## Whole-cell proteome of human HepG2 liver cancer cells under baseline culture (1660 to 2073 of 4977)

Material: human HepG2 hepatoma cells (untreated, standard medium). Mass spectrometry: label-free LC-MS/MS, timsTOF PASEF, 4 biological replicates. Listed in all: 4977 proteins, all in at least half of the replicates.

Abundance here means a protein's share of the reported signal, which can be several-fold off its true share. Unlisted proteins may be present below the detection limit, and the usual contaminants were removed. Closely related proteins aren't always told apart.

1660. FTSJ3 (pre-rRNA 2'-O-ribose RNA methyltransferase FTSJ3) — 96 ppm
1661. SUPT5H (Transcription elongation factor SPT5) — 96 ppm
1662. TXLNA (Alpha-taxilin) — 96 ppm
1663. GPHN (Gephyrin) — 96 ppm
1664. CDKN2AIPNL (CDKN2AIP N-terminal-like protein) — 95 ppm
1665. SDR39U1 (Epimerase family protein SDR39U1) — 95 ppm
1666. PYGL (Glycogen phosphorylase, liver form) — 95 ppm
1667. HUWE1 (E3 ubiquitin-protein ligase HUWE1) — 95 ppm
1668. PIP4K2C (Phosphatidylinositol 5-phosphate 4-kinase type-2 gamma) — 95 ppm
1669. PPP2R2A (Serine/threonine-protein phosphatase 2A 55 kDa regulatory subunit B alpha isoform) — 95 ppm
1670. TBC1D4 (TBC1 domain family member 4) — 94 ppm
1671. CAVIN2 (Caveolae-associated protein 2) — 94 ppm
1672. AFDN (Afadin) — 94 ppm
1673. OGFR (Opioid growth factor receptor) — 94 ppm
1674. ACAP1 (Arf-GAP with coiled-coil, ANK repeat and PH domain-containing protein 1) — 94 ppm
1675. PPP1R8 (Nuclear inhibitor of protein phosphatase 1) — 94 ppm
1676. RCC2 (Protein RCC2) — 94 ppm
1677. LACTB2 (Endoribonuclease LACTB2) — 94 ppm
1678. SLC1A4 (Neutral amino acid transporter A) — 94 ppm
1679. NT5C2 (Cytosolic purine 5'-nucleotidase) — 93 ppm
1680. IDH3B (Isocitrate dehydrogenase [NAD] subunit beta, mitochondrial) — 93 ppm
1681. RHOG (Rho-related GTP-binding protein RhoG) — 93 ppm
1682. ELAC2 (Zinc phosphodiesterase ELAC protein 2) — 93 ppm
1683. SPCS1 (Signal peptidase complex subunit 1) — 93 ppm
1684. PSMD8 (26S proteasome non-ATPase regulatory subunit 8) — 93 ppm
1685. TRIM27 (Zinc finger protein RFP) — 93 ppm
1686. YAP1 (Transcriptional coactivator YAP1) — 93 ppm
1687. DIS3 (Exosome complex exonuclease RRP44) — 93 ppm
1688. DNM2 (Dynamin-2) — 93 ppm
1689. MYCBP (c-Myc-binding protein) — 93 ppm
1690. TRIR (Telomerase RNA component interacting RNase) — 93 ppm
1691. AP3B1 (AP-3 complex subunit beta-1) — 93 ppm
1692. H2AZ2 (Histone H2A.V) — 92 ppm
1693. UIMC1 (BRCA1-A complex subunit RAP80) — 92 ppm
1694. HM13 (Signal peptide peptidase) — 92 ppm
1695. CSRP1 (Cysteine and glycine-rich protein 1) — 92 ppm
1696. CHMP4B (Charged multivesicular body protein 4b) — 92 ppm
1697. CHRAC1 (Chromatin accessibility complex protein 1) — 92 ppm
1698. MCRIP1 (Mapk-regulated corepressor-interacting protein 1) — 92 ppm
1699. NDUFA10 (NADH dehydrogenase [ubiquinone] 1 alpha subcomplex subunit 10, mitochondrial) — 92 ppm
1700. NBEA (Neurobeachin) — 92 ppm
1701. STK39 (STE20/SPS1-related proline-alanine-rich protein kinase) — 92 ppm
1702. FAM169A (Soluble lamin-associated protein of 75 kDa) — 92 ppm
1703. AGTRAP (Type-1 angiotensin II receptor-associated protein) — 92 ppm
1704. GPKOW (G-patch domain and KOW motifs-containing protein) — 92 ppm
1705. NUP93 (Nuclear pore complex protein Nup93) — 91 ppm
1706. PRKACA (cAMP-dependent protein kinase catalytic subunit alpha) — 91 ppm
1707. SCARB1 (Scavenger receptor class B member 1) — 91 ppm
1708. PRPF31 (U4/U6 small nuclear ribonucleoprotein Prp31) — 91 ppm
1709. HCFC1 (Host cell factor 1) — 91 ppm
1710. ARFIP1 (Arfaptin-1) — 91 ppm
1711. AIP (AH receptor-interacting protein) — 91 ppm
1712. UBE2M (NEDD8-conjugating enzyme Ubc12) — 91 ppm
1713. TECR (Very-long-chain enoyl-CoA reductase) — 91 ppm
1714. BID (BH3-interacting domain death agonist) — 91 ppm
1715. VAMP3 (Vesicle-associated membrane protein 3) — 91 ppm
1716. CUL3 (Cullin-3) — 91 ppm
1717. XPO7 (Exportin-7) — 90 ppm
1718. MTA2 (Metastasis-associated protein MTA2) — 90 ppm
1719. IK (Protein Red) — 90 ppm
1720. SLC2A3 (Solute carrier family 2, facilitated glucose transporter member 3) — 90 ppm
1721. SEL1L (Protein sel-1 homolog 1) — 90 ppm
1722. PSMB6 (Proteasome subunit beta type-6) — 90 ppm
1723. RALA (Ras-related protein Ral-A) — 90 ppm
1724. PRKCA (Protein kinase C alpha type) — 90 ppm
1725. TRMT61A (tRNA (adenine(58)-N(1))-methyltransferase catalytic subunit TRMT61A) — 90 ppm
1726. RPIA (Ribose-5-phosphate isomerase) — 90 ppm
1727. DDX27 (Probable ATP-dependent RNA helicase DDX27) — 90 ppm
1728. TRMT1 (tRNA (guanine(26)-N(2))-dimethyltransferase) — 89 ppm
1729. PPP2CA (Serine/threonine-protein phosphatase 2A catalytic subunit alpha isoform) — 89 ppm
1730. SNRNP40 (U5 small nuclear ribonucleoprotein 40 kDa protein) — 89 ppm
1731. NDRG1 (Protein NDRG1) — 89 ppm
1732. SF3A2 (Splicing factor 3A subunit 2) — 89 ppm
1733. SPTLC1 (Serine palmitoyltransferase 1) — 89 ppm
1734. AP3S1 (AP-3 complex subunit sigma-1) — 89 ppm
1735. AGFG2 (Arf-GAP domain and FG repeat-containing protein 2) — 89 ppm
1736. TRIM71 (E3 ubiquitin-protein ligase TRIM71) — 89 ppm
1737. ETHE1 (Persulfide dioxygenase ETHE1, mitochondrial) — 89 ppm
1738. NGDN (Neuroguidin) — 89 ppm
1739. PHF5A (PHD finger-like domain-containing protein 5A) — 89 ppm
1740. NIT2 (Omega-amidase NIT2) — 89 ppm
1741. PDIA5 (Protein disulfide-isomerase A5) — 89 ppm
1742. OPA1 (Dynamin-like GTPase OPA1, mitochondrial) — 89 ppm
1743. PGM2 (Phosphopentomutase) — 89 ppm
1744. ZC3HAV1 (Zinc finger CCCH-type antiviral protein 1) — 88 ppm
1745. ARHGAP12 (Rho GTPase-activating protein 12) — 88 ppm
1746. CIAO2B (Cytosolic iron-sulfur assembly component 2B) — 88 ppm
1747. POLR2H (DNA-directed RNA polymerases I, II, and III subunit RPABC3) — 88 ppm
1748. PEF1 (Peflin) — 88 ppm
1749. HS2ST1 (Heparan sulfate 2-O-sulfotransferase 1) — 88 ppm
1750. HDGFL2 (Hepatoma-derived growth factor-related protein 2) — 88 ppm
1751. GNPDA1 (Glucosamine-6-phosphate deaminase 1) — 88 ppm
1752. TPM1 (Tropomyosin alpha-1 chain) — 88 ppm
1753. COPS7B (COP9 signalosome complex subunit 7b) — 88 ppm
1754. DEK (Protein DEK) — 88 ppm
1755. CCDC168 (Leucine-rich repeat transmembrane protein CCDC168) — 88 ppm
1756. MTX1 (Metaxin-1) — 88 ppm
1757. PICALM (Phosphatidylinositol-binding clathrin assembly protein) — 88 ppm
1758. QTRT1 (Queuine tRNA-ribosyltransferase catalytic subunit 1) — 87 ppm
1759. YBX3 (Y-box-binding protein 3) — 87 ppm
1760. VWA8 (von Willebrand factor A domain-containing protein 8) — 87 ppm
1761. PPP1CA (Serine/threonine-protein phosphatase PP1-alpha catalytic subunit) — 87 ppm
1762. ABCD3 (ATP-binding cassette sub-family D member 3) — 87 ppm
1763. MRPS27 (Small ribosomal subunit protein mS27) — 87 ppm
1764. ANKRD17 (Ankyrin repeat domain-containing protein 17) — 87 ppm
1765. UBAP2 (Ubiquitin-associated protein 2) — 87 ppm
1766. CAD (Multifunctional protein CAD) — 87 ppm
1767. HTRA2 (Serine protease HTRA2, mitochondrial) — 87 ppm
1768. TMEM43 (Transmembrane protein 43) — 87 ppm
1769. MRPL9 (Large ribosomal subunit protein bL9m) — 87 ppm
1770. SAR1B (Small COPII coat GTPase SAR1B) — 86 ppm
1771. AP1B1 (AP-1 complex subunit beta-1) — 86 ppm
1772. DBI (Acyl-CoA-binding protein) — 86 ppm
1773. TRIM47 (E3 ubiquitin-protein ligase TRIM47) — 86 ppm
1774. ACADS (Short-chain specific acyl-CoA dehydrogenase, mitochondrial) — 86 ppm
1775. IDH3A (Isocitrate dehydrogenase [NAD] subunit alpha, mitochondrial) — 86 ppm
1776. SQOR (Sulfide:quinone oxidoreductase, mitochondrial) — 86 ppm
1777. LAMTOR3 (Ragulator complex protein LAMTOR3) — 86 ppm
1778. GEMIN2 (Gem-associated protein 2) — 86 ppm
1779. MYH10 (Myosin-10) — 85 ppm
1780. MRPS11 (Small ribosomal subunit protein uS11m) — 85 ppm
1781. MMUT (Methylmalonyl-CoA mutase, mitochondrial) — 85 ppm
1782. RANBP2 (E3 SUMO-protein ligase RanBP2) — 85 ppm
1783. OS9 (Protein OS-9) — 85 ppm
1784. SACM1L (Phosphatidylinositol-3-phosphatase SAC1) — 85 ppm
1785. IMMT (MICOS complex subunit MIC60) — 85 ppm
1786. DIAPH1 (Protein diaphanous homolog 1) — 85 ppm
1787. GPR107 (Protein GPR107) — 85 ppm
1788. METAP1 (Methionine aminopeptidase 1) — 85 ppm
1789. RAVER1 (Ribonucleoprotein PTB-binding 1) — 84 ppm
1790. TSR1 (Pre-rRNA-processing protein TSR1 homolog) — 84 ppm
1791. RPS6KA6 (Ribosomal protein S6 kinase alpha-6) — 84 ppm
1792. CHMP6 (Charged multivesicular body protein 6) — 84 ppm
1793. MAVS (Mitochondrial antiviral-signaling protein) — 84 ppm
1794. NUP98 (Nuclear pore complex protein Nup98-Nup96) — 84 ppm
1795. SLC25A1 (Tricarboxylate transport protein, mitochondrial) — 84 ppm
1796. DDRGK1 (DDRGK domain-containing protein 1) — 84 ppm
1797. MRPS34 (Small ribosomal subunit protein mS34) — 84 ppm
1798. ZNRD2 (Protein ZNRD2) — 84 ppm
1799. MRPL19 (Large ribosomal subunit protein bL19m) — 84 ppm
1800. CTBP1 (C-terminal-binding protein 1) — 84 ppm
1801. STX4 (Syntaxin-4) — 83 ppm
1802. BCAT1 (Branched-chain-amino-acid aminotransferase, cytosolic) — 83 ppm
1803. M6PR (Cation-dependent mannose-6-phosphate receptor) — 83 ppm
1804. METTL1 (tRNA (guanine-N(7)-)-methyltransferase) — 83 ppm
1805. S100A13 (Protein S100-A13) — 83 ppm
1806. SHTN1 (Shootin-1) — 83 ppm
1807. MRPS18B (Small ribosomal subunit protein mS40) — 83 ppm
1808. EXOSC7 (Exosome complex component RRP42) — 83 ppm
1809. PCCB (Propionyl-CoA carboxylase beta chain, mitochondrial) — 83 ppm
1810. EPS15 (Epidermal growth factor receptor substrate 15) — 83 ppm
1811. RBM42 (RNA-binding protein 42) — 83 ppm
1812. LRRFIP1 (Leucine-rich repeat flightless-interacting protein 1) — 83 ppm
1813. PTGES2 (Prostaglandin E synthase 2) — 83 ppm
1814. TUBB8 (Tubulin beta-8 chain) — 83 ppm
1815. DPH2 (2-(3-amino-3-carboxypropyl)histidine synthase subunit 2) — 83 ppm
1816. KLC4 (Kinesin light chain 4) — 83 ppm
1817. CFDP1 (Craniofacial development protein 1) — 83 ppm
1818. IDI1 (Isopentenyl-diphosphate Delta-isomerase 1) — 82 ppm
1819. OSBPL9 (Oxysterol-binding protein-related protein 9) — 82 ppm
1820. EIF2B4 (Translation initiation factor eIF2B subunit delta) — 82 ppm
1821. FBXO22 (F-box only protein 22) — 82 ppm
1822. SCRIB (Protein scribble homolog) — 82 ppm
1823. NAPG (Gamma-soluble NSF attachment protein) — 82 ppm
1824. MRPS16 (Small ribosomal subunit protein bS16m) — 82 ppm
1825. PRPS1 (Ribose-phosphate pyrophosphokinase 1) — 82 ppm
1826. RFC4 (Replication factor C subunit 4) — 82 ppm
1827. NAE1 (NEDD8-activating enzyme E1 regulatory subunit) — 82 ppm
1828. DCUN1D1 (DCN1-like protein 1) — 82 ppm
1829. FRAS1 (Extracellular matrix organizing protein FRAS1) — 82 ppm
1830. IWS1 (Protein IWS1 homolog) — 82 ppm
1831. EHBP1 (EH domain-binding protein 1) — 81 ppm
1832. HMOX1 (Heme oxygenase 1) — 81 ppm
1833. CHTOP (Chromatin target of PRMT1 protein) — 81 ppm
1834. CRAT (Carnitine O-acetyltransferase) — 81 ppm
1835. PITPNA (Phosphatidylinositol transfer protein alpha isoform) — 81 ppm
1836. ANXA2 (Annexin A2) — 81 ppm
1837. TPD52 (Tumor protein D52) — 81 ppm
1838. LDLR (Low-density lipoprotein receptor) — 81 ppm
1839. NDUFA12 (NADH dehydrogenase [ubiquinone] 1 alpha subcomplex subunit 12) — 81 ppm
1840. NAPA (Alpha-soluble NSF attachment protein) — 81 ppm
1841. PLOD3 (Multifunctional procollagen lysine hydroxylase and glycosyltransferase LH3) — 81 ppm
1842. SART1 (U4/U6.U5 tri-snRNP-associated protein 1) — 81 ppm
1843. LGMN (Legumain) — 81 ppm
1844. TBCE (Tubulin-specific chaperone E) — 81 ppm
1845. COPS6 (COP9 signalosome complex subunit 6) — 80 ppm
1846. BYSL (Bystin) — 80 ppm
1847. POLR2C (DNA-directed RNA polymerase II subunit RPB3) — 80 ppm
1848. ANXA3 (Annexin A3) — 80 ppm
1849. ELP1 (Elongator complex protein 1) — 80 ppm
1850. PUS1 (Pseudouridylate synthase 1 homolog) — 80 ppm
1851. HSPA13 (Heat shock 70 kDa protein 13) — 80 ppm
1852. ARMT1 (Damage-control phosphatase ARMT1) — 79 ppm
1853. TMCO1 (Calcium load-activated calcium channel) — 79 ppm
1854. NDUFB1 (NADH dehydrogenase [ubiquinone] 1 beta subcomplex subunit 1) — 79 ppm
1855. ABHD12 (Lysophosphatidylserine lipase ABHD12) — 79 ppm
1856. RAP1GDS1 (Rap1 GTPase-GDP dissociation stimulator 1) — 79 ppm
1857. HSPBP1 (Hsp70-binding protein 1) — 79 ppm
1858. ARSB (Arylsulfatase B) — 79 ppm
1859. HSD17B11 (Estradiol 17-beta-dehydrogenase 11) — 79 ppm
1860. CDK5RAP3 (CDK5 regulatory subunit-associated protein 3) — 79 ppm
1861. FAM107B (Protein FAM107B) — 79 ppm
1862. ABHD10 (Palmitoyl-protein thioesterase ABHD10, mitochondrial) — 79 ppm
1863. PARN (Poly(A)-specific ribonuclease PARN) — 79 ppm
1864. IGBP1 (Immunoglobulin-binding protein 1) — 79 ppm
1865. ZC3H18 (Zinc finger CCCH domain-containing protein 18) — 79 ppm
1866. PTGR1 (Prostaglandin reductase 1) — 79 ppm
1867. CARM1 (Histone-arginine methyltransferase CARM1) — 79 ppm
1868. POLE4 (DNA polymerase epsilon subunit 4) — 79 ppm
1869. RHOT2 (Mitochondrial Rho GTPase 2) — 78 ppm
1870. GAR1 (H/ACA ribonucleoprotein complex subunit 1) — 78 ppm
1871. OSBP (Oxysterol-binding protein 1) — 78 ppm
1872. MRPL10 (Large ribosomal subunit protein uL10m) — 78 ppm
1873. MRPS7 (Small ribosomal subunit protein uS7m) — 78 ppm
1874. AP1M1 (AP-1 complex subunit mu-1) — 78 ppm
1875. OSTF1 (Osteoclast-stimulating factor 1) — 78 ppm
1876. PTPN1 (Tyrosine-protein phosphatase non-receptor type 1) — 78 ppm
1877. PPP1R12A (Protein phosphatase 1 regulatory subunit 12A) — 78 ppm
1878. LRCH4 (Leucine-rich repeat and calponin homology domain-containing protein 4) — 78 ppm
1879. MTTP (Microsomal triglyceride transfer protein large subunit) — 78 ppm
1880. ATAD2 (ATPase family AAA domain-containing protein 2) — 78 ppm
1881. MRPL58 (Large ribosomal subunit protein mL62) — 78 ppm
1882. MRPL17 (Large ribosomal subunit protein bL17m) — 77 ppm
1883. PTPN11 (Tyrosine-protein phosphatase non-receptor type 11) — 77 ppm
1884. SNRPA (U1 small nuclear ribonucleoprotein A) — 77 ppm
1885. ATP6V0D1 (V-type proton ATPase subunit d 1) — 77 ppm
1886. FKBP8 (Peptidyl-prolyl cis-trans isomerase FKBP8) — 77 ppm
1887. AP2A1 (AP-2 complex subunit alpha-1) — 77 ppm
1888. DNAJA3 (DnaJ homolog subfamily A member 3, mitochondrial) — 77 ppm
1889. RAB35 (Ras-related protein Rab-35) — 77 ppm
1890. DNTTIP2 (Deoxynucleotidyltransferase terminal-interacting protein 2) — 77 ppm
1891. CPSF1 (Cleavage and polyadenylation specificity factor subunit 1) — 77 ppm
1892. ADAR (Double-stranded RNA-specific adenosine deaminase) — 77 ppm
1893. MOB4 (MOB-like protein phocein) — 77 ppm
1894. PPP6C (Serine/threonine-protein phosphatase 6 catalytic subunit) — 77 ppm
1895. HIBCH (3-hydroxyisobutyryl-CoA hydrolase, mitochondrial) — 77 ppm
1896. LAMP1 (Lysosome-associated membrane glycoprotein 1) — 77 ppm
1897. GAK (Cyclin-G-associated kinase) — 76 ppm
1898. MAOB (Amine oxidase [flavin-containing] B) — 76 ppm
1899. MRPS25 (Small ribosomal subunit protein mS25) — 76 ppm
1900. NRDC (Nardilysin) — 76 ppm
1901. ZNF326 (DBIRD complex subunit ZNF326) — 76 ppm
1902. NCOA5 (Nuclear receptor coactivator 5) — 76 ppm
1903. SEC24A (Protein transport protein Sec24A) — 76 ppm
1904. H2AC20 (Histone H2A type 2-C) — 76 ppm
1905. CSK (Tyrosine-protein kinase CSK) — 76 ppm
1906. CFAP20 (Cilia- and flagella-associated protein 20) — 76 ppm
1907. SLC25A4 (ADP/ATP translocase 1) — 76 ppm
1908. SAMHD1 (Deoxynucleoside triphosphate triphosphohydrolase SAMHD1) — 76 ppm
1909. MRPL43 (Large ribosomal subunit protein mL43) — 76 ppm
1910. DYNLT1 (Dynein light chain Tctex-type 1) — 76 ppm
1911. STXBP2 (Syntaxin-binding protein 2) — 76 ppm
1912. MTDH (Protein LYRIC) — 76 ppm
1913. PRPF4 (U4/U6 small nuclear ribonucleoprotein Prp4) — 76 ppm
1914. ACACA (Acetyl-CoA carboxylase 1) — 76 ppm
1915. COPS5 (COP9 signalosome complex subunit 5) — 76 ppm
1916. AUP1 (Lipid droplet-regulating VLDL assembly factor AUP1) — 76 ppm
1917. PURA (Transcriptional activator protein Pur-alpha) — 76 ppm
1918. SLC25A11 (Mitochondrial 2-oxoglutarate/malate carrier protein) — 75 ppm
1919. PDHX (Pyruvate dehydrogenase protein X component, mitochondrial) — 75 ppm
1920. PRPS2 (Ribose-phosphate pyrophosphokinase 2) — 75 ppm
1921. OXR1 (Oxidation resistance protein 1) — 75 ppm
1922. SNX9 (Sorting nexin-9) — 75 ppm
1923. UFC1 (Ubiquitin-fold modifier-conjugating enzyme 1) — 75 ppm
1924. POGLUT3 (Protein O-glucosyltransferase 3) — 75 ppm
1925. PLRG1 (Pleiotropic regulator 1) — 75 ppm
1926. NIBAN2 (Protein Niban 2) — 75 ppm
1927. SH3GLB1 (Endophilin-B1) — 75 ppm
1928. S100A16 (Protein S100-A16) — 75 ppm
1929. AP2M1 (AP-2 complex subunit mu) — 75 ppm
1930. C9orf78 (Splicing factor C9orf78) — 75 ppm
1931. SAFB2 (Scaffold attachment factor B2) — 75 ppm
1932. TESC (Calcineurin B homologous protein 3) — 75 ppm
1933. MGST2 (Microsomal glutathione S-transferase 2) — 75 ppm
1934. ATG4B (Cysteine protease ATG4B) — 75 ppm
1935. EIF2B3 (Translation initiation factor eIF2B subunit gamma) — 75 ppm
1936. GOLIM4 (Golgi integral membrane protein 4) — 75 ppm
1937. HIP1R (Huntingtin-interacting protein 1-related protein) — 75 ppm
1938. NOP9 (Nucleolar protein 9) — 75 ppm
1939. DLG1 (Disks large homolog 1) — 75 ppm
1940. ME2 (NAD-dependent malic enzyme, mitochondrial) — 74 ppm
1941. PSME3IP1 (PSME3-interacting protein) — 74 ppm
1942. MRPS30 (Large ribosomal subunit protein mL65) — 74 ppm
1943. AGR2 (Anterior gradient protein 2 homolog) — 74 ppm
1944. PRPSAP2 (Phosphoribosyl pyrophosphate synthase-associated protein 2) — 74 ppm
1945. TCERG1 (Transcription elongation regulator 1) — 74 ppm
1946. GNB2 (Guanine nucleotide-binding protein G(I)/G(S)/G(T) subunit beta-2) — 74 ppm
1947. NAT10 (RNA cytidine acetyltransferase) — 74 ppm
1948. CASP3 (Caspase-3) — 74 ppm
1949. RRS1 (Ribosome biogenesis regulatory protein homolog) — 74 ppm
1950. GCHFR (GTP cyclohydrolase 1 feedback regulatory protein) — 74 ppm
1951. CDK12 (Cyclin-dependent kinase 12) — 74 ppm
1952. EXOSC9 (Exosome complex component RRP45) — 74 ppm
1953. RYR1 (Ryanodine receptor 1) — 74 ppm
1954. PAPOLA (Poly(A) polymerase alpha) — 74 ppm
1955. RALB (Ras-related protein Ral-B) — 74 ppm
1956. NDUFS6 (NADH dehydrogenase [ubiquinone] iron-sulfur protein 6, mitochondrial) — 73 ppm
1957. SRSF6 (Serine/arginine-rich splicing factor 6) — 73 ppm
1958. GMPPB (Mannose-1-phosphate guanylyltransferase catalytic subunit beta) — 73 ppm
1959. FN1 (Fibronectin) — 73 ppm
1960. ATL2 (Atlastin-2) — 73 ppm
1961. PIAS1 (E3 SUMO-protein ligase PIAS1) — 73 ppm
1962. UBQLN4 (Ubiquilin-4) — 73 ppm
1963. AIFM2 (Ferroptosis suppressor protein 1) — 73 ppm
1964. BCAP31 (B-cell receptor-associated protein 31) — 73 ppm
1965. MRPL3 (Large ribosomal subunit protein uL3m) — 73 ppm
1966. RAD23A (UV excision repair protein RAD23 homolog A) — 72 ppm
1967. TFB1M (Dimethyladenosine transferase 1, mitochondrial) — 72 ppm
1968. ARRB1 (Beta-arrestin-1) — 72 ppm
1969. GNS (N-acetylglucosamine-6-sulfatase) — 72 ppm
1970. DYNLL2 (Dynein light chain 2, cytoplasmic) — 72 ppm
1971. SSR3 (Translocon-associated protein subunit gamma) — 72 ppm
1972. CEMIP2 (Cell surface hyaluronidase CEMIP2) — 72 ppm
1973. AS3MT (Arsenite methyltransferase) — 72 ppm
1974. CCDC6 (Coiled-coil domain-containing protein 6) — 72 ppm
1975. PPP2R1B (Serine/threonine-protein phosphatase 2A 65 kDa regulatory subunit A beta isoform) — 72 ppm
1976. ATP6V1F (V-type proton ATPase subunit F) — 72 ppm
1977. MMS19 (MMS19 nucleotide excision repair protein homolog) — 72 ppm
1978. THOC3 (THO complex subunit 3) — 72 ppm
1979. SH3BGRL2 (SH3 domain-binding glutamic acid-rich-like protein 2) — 71 ppm
1980. CHDH (Choline dehydrogenase, mitochondrial) — 71 ppm
1981. GTF2E2 (Transcription initiation factor IIE subunit beta) — 71 ppm
1982. GYG1 (Glycogenin-1) — 71 ppm
1983. CEP43 (Centrosomal protein 43) — 71 ppm
1984. EIPR1 (EARP and GARP complex-interacting protein 1) — 71 ppm
1985. MRPS35 (Small ribosomal subunit protein mS35) — 71 ppm
1986. PITRM1 (Presequence protease, mitochondrial) — 71 ppm
1987. NDUFAF3 (NADH dehydrogenase [ubiquinone] 1 alpha subcomplex assembly factor 3) — 71 ppm
1988. MYL12B (Myosin regulatory light chain 12B) — 71 ppm
1989. YARS2 (Tyrosine--tRNA ligase, mitochondrial) — 71 ppm
1990. NCKAP1 (Nck-associated protein 1) — 71 ppm
1991. HIF1AN (Hypoxia-inducible factor 1-alpha inhibitor) — 71 ppm
1992. MRPL37 (Large ribosomal subunit protein mL37) — 71 ppm
1993. SIRT5 (NAD-dependent protein deacylase sirtuin-5, mitochondrial) — 71 ppm
1994. ACTL6A (Actin-like protein 6A) — 71 ppm
1995. KIAA0319L (Dyslexia-associated protein KIAA0319-like protein) — 71 ppm
1996. CYRIB (CYFIP-related Rac1 interactor B) — 71 ppm
1997. TMEM165 (Putative divalent cation/proton antiporter TMEM165) — 71 ppm
1998. NUP214 (Nuclear pore complex protein Nup214) — 71 ppm
1999. MTIF2 (Translation initiation factor IF-2, mitochondrial) — 71 ppm
2000. USP9X (Ubiquitin carboxyl-terminal hydrolase 9X) — 71 ppm
2001. PEX14 (Peroxisomal membrane protein PEX14) — 71 ppm
2002. AP1S1 (AP-1 complex subunit sigma-1A) — 71 ppm
2003. TPRKB (EKC/KEOPS complex subunit TPRKB) — 71 ppm
2004. NCAPH (Condensin complex subunit 2) — 70 ppm
2005. OPLAH (5-oxoprolinase) — 70 ppm
2006. GSTT1 (Glutathione S-transferase theta-1) — 70 ppm
2007. SOWAHC (Ankyrin repeat domain-containing protein SOWAHC) — 70 ppm
2008. NOC2L (Nucleolar complex protein 2 homolog) — 70 ppm
2009. WDFY1 (WD repeat and FYVE domain-containing protein 1) — 70 ppm
2010. RASSF7 (Ras association domain-containing protein 7) — 70 ppm
2011. GOLGA3 (Golgin subfamily A member 3) — 70 ppm
2012. XPNPEP1 (Xaa-Pro aminopeptidase 1) — 70 ppm
2013. ITGAV (Integrin alpha-V) — 70 ppm
2014. UBTF (Nucleolar transcription factor 1) — 70 ppm
2015. PAF1 (RNA polymerase II-associated factor 1 homolog) — 70 ppm
2016. BRIX1 (Ribosome biogenesis protein BRX1 homolog) — 70 ppm
2017. H6PD (GDH/6PGL endoplasmic bifunctional protein) — 70 ppm
2018. CPSF3 (Cleavage and polyadenylation specificity factor subunit 3) — 70 ppm
2019. NAXE (NAD(P)H-hydrate epimerase) — 70 ppm
2020. BRCC3 (Lys-63-specific deubiquitinase BRCC36) — 70 ppm
2021. CASP8 (Caspase-8) — 69 ppm
2022. UNC45A (Protein unc-45 homolog A) — 69 ppm
2023. HTATSF1 (17S U2 SnRNP complex component HTATSF1) — 69 ppm
2024. LMNB1 (Lamin-B1) — 69 ppm
2025. POLR2A (DNA-directed RNA polymerase II subunit RPB1) — 69 ppm
2026. JUP (Junction plakoglobin) — 69 ppm
2027. FAF2 (FAS-associated factor 2) — 69 ppm
2028. MRPL40 (Large ribosomal subunit protein mL40) — 69 ppm
2029. NRBP1 (Nuclear receptor-binding protein) — 69 ppm
2030. NUBPL (Iron-sulfur cluster transfer protein NUBPL) — 69 ppm
2031. PRX (Periaxin) — 69 ppm
2032. NCAPD2 (Condensin complex subunit 1) — 69 ppm
2033. ARID3A (AT-rich interactive domain-containing protein 3A) — 69 ppm
2034. TRMT6 (tRNA (adenine(58)-N(1))-methyltransferase non-catalytic subunit TRM6) — 69 ppm
2035. PDCD11 (Protein RRP5 homolog) — 69 ppm
2036. FSIP2 (Fibrous sheath-interacting protein 2) — 68 ppm
2037. MRPL2 (Large ribosomal subunit protein uL2m) — 68 ppm
2038. QNG1 (Queuosine 5'-phosphate N-glycosylase/hydrolase) — 68 ppm
2039. LARP4B (La-related protein 4B) — 68 ppm
2040. TP53RK (EKC/KEOPS complex subunit TP53RK) — 68 ppm
2041. ECPAS (Proteasome adapter and scaffold protein ECM29) — 68 ppm
2042. EPN1 (Epsin-1) — 68 ppm
2043. TUBG1 (Tubulin gamma-1 chain) — 68 ppm
2044. EMC7 (Endoplasmic reticulum membrane protein complex subunit 7) — 68 ppm
2045. SETD3 (Actin-histidine N-methyltransferase) — 68 ppm
2046. ATP6V1D (V-type proton ATPase subunit D) — 68 ppm
2047. LNPK (Endoplasmic reticulum junction formation protein lunapark) — 68 ppm
2048. APLP2 (Amyloid beta precursor like protein 2) — 68 ppm
2049. ZPR1 (Zinc finger protein ZPR1) — 68 ppm
2050. DOHH (Deoxyhypusine hydroxylase) — 67 ppm
2051. PUDP (Pseudouridine-5'-phosphatase) — 67 ppm
2052. WARS2 (Tryptophan--tRNA ligase, mitochondrial) — 67 ppm
2053. FLOT1 (Flotillin-1) — 67 ppm
2054. GGH (Gamma-glutamyl hydrolase) — 67 ppm
2055. TRMT10C (tRNA methyltransferase 10 homolog C) — 67 ppm
2056. AACS (Acetoacetyl-CoA synthetase) — 67 ppm
2057. FANCD2 (Fanconi anemia group D2 protein) — 67 ppm
2058. ERAL1 (GTPase Era, mitochondrial) — 67 ppm
2059. GNAS (Guanine nucleotide-binding protein G(s) subunit alpha isoforms short) — 67 ppm
2060. SLC16A1 (Monocarboxylate transporter 1) — 67 ppm
2061. MAD1L1 (Mitotic spindle assembly checkpoint protein MAD1) — 67 ppm
2062. NELFA (Negative elongation factor A) — 67 ppm
2063. PSAP (Prosaposin) — 67 ppm
2064. ARF4 (ADP-ribosylation factor 4) — 66 ppm
2065. UGT2A3 (UDP-glucuronosyltransferase 2A3) — 66 ppm
2066. GTF3C3 (General transcription factor 3C polypeptide 3) — 66 ppm
2067. ITGA6 (Integrin alpha-6) — 66 ppm
2068. WRNIP1 (ATPase WRNIP1) — 66 ppm
2069. KPNA6 (Importin subunit alpha-7) — 66 ppm
2070. EMD (Emerin) — 66 ppm
2071. LSS (Lanosterol synthase) — 66 ppm
2072. PAWR (PRKC apoptosis WT1 regulator protein) — 66 ppm
2073. PSMD9 (26S proteasome non-ATPase regulatory subunit 9) — 66 ppm